Zea mays ZEAMMB73_Zm00001d025413, 40S ribosomal protein S10-1 [A0A1D6J6Z7]

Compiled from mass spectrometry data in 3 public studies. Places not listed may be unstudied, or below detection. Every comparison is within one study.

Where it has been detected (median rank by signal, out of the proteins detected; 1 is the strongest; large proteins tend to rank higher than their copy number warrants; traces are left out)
- leaf [rank 580 of 1600 (2 studies, 390 to 760)]
- root [rank 580 of 960 (1 study)]

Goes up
- PEG osmotic stress vs control in tolerant line — leaves of popcorn maize seedlings of the osmotic-tolerant inbred line 1824-2 — 1.8x (n=3)
- PEG osmotic stress vs control in sensitive line — leaves of popcorn maize seedlings of the osmotic-sensitive inbred line 1877-3 — 2.7x (n=3)

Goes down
- water stress vs well-watered — leaves of drought-sensitive popcorn inbred line L61 (Zea mays var. everta) — 2.7x (n=3)